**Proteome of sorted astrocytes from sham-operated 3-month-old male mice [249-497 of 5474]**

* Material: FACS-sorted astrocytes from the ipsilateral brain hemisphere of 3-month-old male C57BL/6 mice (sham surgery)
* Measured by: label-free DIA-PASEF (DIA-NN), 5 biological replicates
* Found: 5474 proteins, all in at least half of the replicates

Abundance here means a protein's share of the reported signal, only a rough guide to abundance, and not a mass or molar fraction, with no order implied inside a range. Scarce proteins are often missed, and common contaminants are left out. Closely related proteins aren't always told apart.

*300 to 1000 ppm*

| gene | protein name |
| --- | --- |
| Acaa1a | 3-ketoacyl-CoA thiolase A, peroxisomal |
| Acads | Short-chain specific acyl-CoA dehydrogenase, mitochondrial |
| Acadsb | Short/branched chain specific acyl-CoA dehydrogenase, mitochondrial |
| Acot2 | Acyl-coenzyme A thioesterase 2, mitochondrial |
| Acox1 | Peroxisomal acyl-coenzyme A oxidase 1 |
| Acsbg1 | Long-chain-fatty-acid--CoA ligase ACSBG1 |
| Acsf2 | Medium-chain acyl-CoA ligase ACSF2, mitochondrial |
| Acsl6 | Long-chain-fatty-acid--CoA ligase 6 |
| Acss1 | Acetyl-coenzyme A synthetase 2-like, mitochondrial |
| Actr1a | Alpha-centractin |
| Adss1 | Adenylosuccinate synthetase isozyme 1 |
| Ahcy | Adenosylhomocysteinase |
| Ahnak | AHNAK nucleoprotein |
| Ak1 | Adenylate kinase isoenzyme 1 |
| Ak2 | Adenylate kinase 2, mitochondrial |
| Aldh1l1 | Cytosolic 10-formyltetrahydrofolate dehydrogenase |
| Aldh4a1 | Delta-1-pyrroline-5-carboxylate dehydrogenase, mitochondrial |
| Aldh9a1 | 4-trimethylaminobutyraldehyde dehydrogenase |
| Alyref | THO complex subunit 4 |
| Anp32a | Acidic leucine-rich nuclear phosphoprotein 32 family member A |
| Anxa2 | Annexin A2 |
| Apmap | Adipocyte plasma membrane-associated protein |
| Apoo | MICOS complex subunit Mic26 |
| Arf3/Arf1 | ADP-ribosylation factor 3 |
| Arf4 | ADP-ribosylation factor 4 |
| Asah1 | Acid ceramidase |
| Atox1 | Copper transport protein ATOX1 |
| Atp1a1 | Sodium/potassium-transporting ATPase subunit alpha-1 |
| Atp1b3 | Sodium/potassium-transporting ATPase subunit beta-3 |
| Atp2a2 | Sarcoplasmic/endoplasmic reticulum calcium ATPase 2 |
| Atp5f1c | ATP synthase F(1) complex subunit gamma, mitochondrial |
| Atp5mg | ATP synthase F(0) complex subunit g, mitochondrial |
| Atp5pb | ATP synthase peripheral stalk subunit b, mitochondrial |
| Atp5po | ATP synthase peripheral stalk subunit OSCP, mitochondrial |
| Bdh1 | D-beta-hydroxybutyrate dehydrogenase, mitochondrial |
| Bin1 | Myc box-dependent-interacting protein 1 |
| Blmh | Bleomycin hydrolase |
| Bphl | Serine hydrolase BPHL |
| Calu | Calumenin |
| Capza2 | F-actin-capping protein subunit alpha-2 |
| Capzb | F-actin-capping protein subunit beta |
| Cat | Catalase |
| Cct8 | T-complex protein 1 subunit theta |
| Cenpv | Centromere protein V |
| Chchd3 | MICOS complex subunit Mic19 |
| Cirbp | Cold-inducible RNA-binding protein |
| Cisd1 | CDGSH iron-sulfur domain-containing protein 1 |
| Cltc | Clathrin heavy chain 1 |
| Clu | Clusterin |
| Cnpy2 | Protein canopy homolog 2 |
| Cox6b1 | Cytochrome c oxidase subunit 6B1 |
| Cplx1 | Complexin-1 |
| Crocc | Rootletin |
| Cwc15 | Spliceosome-associated protein CWC15 homolog |
| Cyb5b | Cytochrome b5 type B |
| Cyc1 | Cytochrome c1, heme protein, mitochondrial |
| Cycs | Cytochrome c, somatic |
| Dcaf11 | DDB1- and CUL4-associated factor 11 |
| Dctn2 | Dynactin subunit 2 |
| Ddt | D-dopachrome decarboxylase |
| Ddx39b | Spliceosome RNA helicase Ddx39b |
| Ddx5 | Probable ATP-dependent RNA helicase DDX5 |
| Dhx9 | ATP-dependent RNA helicase A |
| Dlat | Dihydrolipoyllysine-residue acetyltransferase component of pyruvate dehydrogenase complex, mitochondrial |
| Dpy30 | Protein dpy-30 homolog |
| Dsp | Desmoplakin |
| Dstn | Destrin |
| Dynll1 | Dynein light chain 1, cytoplasmic |
| Dynlrb1 | Dynein light chain roadblock-type 1 |
| Ech1 | Delta(3,5)-Delta(2,4)-dienoyl-CoA isomerase, mitochondrial |
| Eef1b | Elongation factor 1-beta |
| Eef2 | Elongation factor 2 |
| Efhd2 | EF-hand domain-containing protein D2 |
| Eif4a2 | Eukaryotic initiation factor 4A-II |
| Eif4h | Eukaryotic translation initiation factor 4H |
| Eif5a | Eukaryotic translation initiation factor 5A-1 |
| Elavl1 | ELAV-like protein 1 |
| Epb41l2 | Band 4.1-like protein 2 |
| Epdr1 | Mammalian ependymin-related protein 1 |
| Ermn | Ermin |
| Etfdh | Electron transfer flavoprotein-ubiquinone oxidoreductase, mitochondrial |
| Fh | Fumarate hydratase, mitochondrial |
| Fth1 | Ferritin heavy chain |
| Gamt | Guanidinoacetate N-methyltransferase |
| Ganab | Neutral alpha-glucosidase AB |
| Gatm | Glycine amidinotransferase, mitochondrial |
| Gdi1 | Rab GDP dissociation inhibitor alpha |
| Gdi2 | Rab GDP dissociation inhibitor beta |
| Gk | Glycerol kinase |
| Glod4 | Glyoxalase domain-containing protein 4 |
| Gnai2 | Guanine nucleotide-binding protein G(i) subunit alpha-2 |
| Golgb1 | Golgin B1 |
| Got1 | Aspartate aminotransferase, cytoplasmic |
| Gpd1 | Glycerol-3-phosphate dehydrogenase [NAD(+)], cytoplasmic |
| Gpi | Glucose-6-phosphate isomerase |
| Gstk1 | Glutathione S-transferase kappa 1 |
| H1-5 | Histone H1.5 |
| Hdac1 | Histone deacetylase 1 |
| Hibadh | 3-hydroxyisobutyrate dehydrogenase, mitochondrial |
| Hk1 | Hexokinase-1 |
| Hnrnpa0 | Heterogeneous nuclear ribonucleoprotein A0 |
| Hnrnpab | Heterogeneous nuclear ribonucleoprotein A/B |
| Hnrnpf | Heterogeneous nuclear ribonucleoprotein F |
| Hnrnpr | Heterogeneous nuclear ribonucleoprotein Q |
| Hnrnpul2 | Heterogeneous nuclear ribonucleoprotein U-like protein 2 |
| Hsd17b4 | Peroxisomal multifunctional enzyme type 2 |
| Hspa2 | Heat shock-related 70 kDa protein 2 |
| Idh1 | Isocitrate dehydrogenase [NADP] cytoplasmic |
| Idh3b | Isocitrate dehydrogenase [NAD] subunit, mitochondrial |
| Idh3g | Isocitrate dehydrogenase [NAD] subunit gamma 1, mitochondrial |
| Immt | MICOS complex subunit Mic60 |
| Kctd12b | Potassium channel tetramerisation domain containing 12b |
| Khdrbs1 | KH domain-containing, RNA-binding, signal transduction-associated protein 1 |
| Khsrp | Far upstream element-binding protein 2 |
| Lamc1 | Laminin subunit gamma-1 |
| Lamp1 | Lysosome-associated membrane glycoprotein 1 |
| Lamp2 | Lysosome-associated membrane glycoprotein 2 |
| Lap3 | Cytosol aminopeptidase |
| Lasp1 | LIM and SH3 domain protein 1 |
| Ldha | L-lactate dehydrogenase A chain |
| Lin7c | Protein lin-7 homolog C |
| Lxn | Latexin |
| Magoh/Magohb | Protein mago nashi homolog |
| Maoa | Amine oxidase [flavin-containing] A |
| Maob | Amine oxidase [flavin-containing] B |
| Map4 | Microtubule-associated protein 4 |
| Marcks | Myristoylated alanine-rich C-kinase substrate |
| Matr3 | Matrin-3 |
| Mccc2 | Methylcrotonoyl-CoA carboxylase beta chain, mitochondrial |
| Mdm1 | Nuclear protein MDM1 |
| Mif | Macrophage migration inhibitory factor |
| Mmut | Methylmalonyl-CoA mutase, mitochondrial |
| Msi2 | RNA-binding protein Musashi homolog 2 |
| Mtpn | Myotrophin |
| Myef2 | Myelin expression factor 2 |
| Myh9 | Myosin-9 |
| Naca | Nascent polypeptide-associated complex subunit alpha, muscle-specific form |
| Naxe | NAD(P)H-hydrate epimerase |
| Ncl | Nucleolin |
| Ndufa10 | NADH dehydrogenase [ubiquinone] 1 alpha subcomplex subunit 10, mitochondrial |
| Ndufa6 | NADH dehydrogenase [ubiquinone] 1 alpha subcomplex subunit 6 |
| Ndufab1 | Acyl carrier protein, mitochondrial |
| Ndufb4 | NADH dehydrogenase [ubiquinone] 1 beta subcomplex subunit 4 |
| Ndufb5 | NADH dehydrogenase [ubiquinone] 1 beta subcomplex subunit 5, mitochondrial |
| Ndufb8 | NADH dehydrogenase [ubiquinone] 1 beta subcomplex subunit 8, mitochondrial |
| Ndufc2 | NADH dehydrogenase [ubiquinone] 1 subunit C2 |
| Ndufs2 | NADH dehydrogenase [ubiquinone] iron-sulfur protein 2, mitochondrial |
| Ndufs4 | NADH dehydrogenase [ubiquinone] iron-sulfur protein 4, mitochondrial |
| Ndufs5 | NADH dehydrogenase [ubiquinone] iron-sulfur protein 5 |
| Ndufs6 | NADH dehydrogenase [ubiquinone] iron-sulfur protein 6, mitochondrial |
| Ndufs7 | NADH dehydrogenase [ubiquinone] iron-sulfur protein 7, mitochondrial |
| Ndufs8 | NADH dehydrogenase [ubiquinone] iron-sulfur protein 8, mitochondrial |
| Ndufv1 | NADH dehydrogenase [ubiquinone] flavoprotein 1, mitochondrial |
| Nherf1 | Na(+)/H(+) exchange regulatory cofactor NHE-RF1 |
| Nif3l1 | NIF3-like protein 1 |
| Nipsnap2 | Protein NipSnap homolog 2 |
| Nme1 | Nucleoside diphosphate kinase A |
| Npm1 | Nucleophosmin |
| Nucb1 | Nucleobindin-1 |
| Nutf2 | Nuclear transport factor 2 |
| Ogdh | 2-oxoglutarate dehydrogenase complex component E1 |
| Pabpc1 | Polyadenylate-binding protein 1 |
| Park7 | Parkinson disease protein 7 homolog |
| Pcbp1 | Poly(rC)-binding protein 1 |
| Pcbp2 | Poly(rC)-binding protein 2 |
| Pcca | Propionyl-CoA carboxylase alpha chain, mitochondrial |
| Pdhx | Pyruvate dehydrogenase protein X component, mitochondrial |
| Pdia4 | Protein disulfide-isomerase A4 |
| Pdia6 | Protein disulfide-isomerase A6 |
| Pea15 | Astrocytic phosphoprotein PEA-15 |
| Pgm1 | Phosphoglucomutase-1 |
| Pgrmc1 | Membrane-associated progesterone receptor component 1 |
| Phb1 | Prohibitin 1 |
| Plp1 | Myelin proteolipid protein |
| Pon2 | Serum paraoxonase/arylesterase 2 |
| Ppa2 | Inorganic pyrophosphatase 2, mitochondrial |
| Ppib | Peptidyl-prolyl cis-trans isomerase B |
| Ppt1 | Palmitoyl-protein thioesterase 1 |
| Psap | Prosaposin |
| Psma5 | Proteasome subunit alpha type-5 |
| Psma7 | Proteasome subunit alpha type-7 |
| Psmb1 | Proteasome subunit beta type-1 |
| Psmc1 | 26S proteasome regulatory subunit 4 |
| Pspc1 | Paraspeckle component 1 |
| Ptms | Parathymosin |
| Pura | Transcriptional activator protein Pur-alpha |
| Pygm | Glycogen phosphorylase, muscle form |
| Rab1a | Ras-related protein Rab-1A |
| Rab7a | Ras-related protein Rab-7a |
| Rac1 | Ras-related C3 botulinum toxin substrate 1 |
| Rack1 | Small ribosomal subunit protein RACK1 |
| Rap1b | Ras-related protein Rap-1b |
| Rbbp4 | Histone-binding protein RBBP4 |
| Rcc1 | Regulator of chromosome condensation |
| Rpl11 | Large ribosomal subunit protein uL5 |
| Rpl23a | Large ribosomal subunit protein uL23 |
| Rplp1 | Large ribosomal subunit protein P1 |
| Rpn1 | Dolichyl-diphosphooligosaccharide--protein glycosyltransferase subunit 1 |
| Rps25 | Small ribosomal subunit protein eS25 |
| Rps3 | Small ribosomal subunit protein uS3 |
| Rps8 | Small ribosomal subunit protein eS8 |
| Rtn3 | Reticulon-3 |
| Ruvbl1 | RuvB-like 1 |
| Ruvbl2 | RuvB-like 2 |
| Sar1b | Small COPII coat GTPase SAR1B |
| Sec61b | Protein transport protein Sec61 subunit beta |
| Selenbp1 | Methanethiol oxidase |
| Septin11 | Septin-11 |
| Septin2 | Septin-2 |
| Septin8 | Septin-8 |
| Sf3a1 | Splicing factor 3A subunit 1 |
| Slc4a4 | Electrogenic sodium bicarbonate cotransporter 1 |
| Snrpe | Small nuclear ribonucleoprotein E |
| Snrpg | Small nuclear ribonucleoprotein G |
| Snu13 | NHP2-like protein 1 |
| Sorbs1 | Sorbin and SH3 domain-containing protein 1 |
| Spata13 | Spermatogenesis-associated protein 13 |
| Sptbn1 | Spectrin beta chain, non-erythrocytic 1 |
| Srsf1 | Serine/arginine-rich splicing factor 1 |
| Srsf5 | Serine/arginine-rich splicing factor 5 |
| Ssr1 | Translocon-associated protein subunit alpha |
| St13 | Hsc70-interacting protein |
| Stip1 | Stress-induced-phosphoprotein 1 |
| Sucla2 | Succinate--CoA ligase [ADP-forming] subunit beta, mitochondrial |
| Suclg1 | Succinate--CoA ligase [ADP/GDP-forming] subunit alpha, mitochondrial |
| Sumo2 | Small ubiquitin-related modifier 2 |
| Syncrip | Heterogeneous nuclear ribonucleoprotein Q |
| Tagln3 | Transgelin-3 |
| Tardbp | TAR DNA-binding protein 43 |
| Timm13 | Mitochondrial import inner membrane translocase subunit Tim13 |
| Timm8a1 | Mitochondrial import inner membrane translocase subunit Tim8 A |
| Tmed10 | Transmembrane emp24 domain-containing protein 10 |
| Tmed7 | Transmembrane emp24 domain-containing protein 7 |
| Tmpo | Lamina-associated polypeptide 2, isoforms beta/delta/epsilon/gamma |
| Tpm3 | Tropomyosin alpha-3 chain |
| Trim28 | Transcription intermediary factor 1-beta |
| Ttc1 | Tetratricopeptide repeat protein 1 |
| Tubb5 | Tubulin beta-5 chain |
| Tufm | Elongation factor Tu, mitochondrial |
| Uba1 | Ubiquitin-like modifier-activating enzyme 1 |
| Ube2n | Ubiquitin-conjugating enzyme E2 N |
| Ugp2 | UTP--glucose-1-phosphate uridylyltransferase |
| Uqcrb | Cytochrome b-c1 complex subunit 7 |
| Usp5 | Ubiquitin carboxyl-terminal hydrolase 5 |
| Vamp2 | Vesicle-associated membrane protein 2 |
| Vapa | Vesicle-associated membrane protein-associated protein A |
| Vcp | Transitional endoplasmic reticulum ATPase |
| Vdac3 | Non-selective voltage-gated ion channel VDAC3 |
| Ywhag | 14-3-3 protein gamma |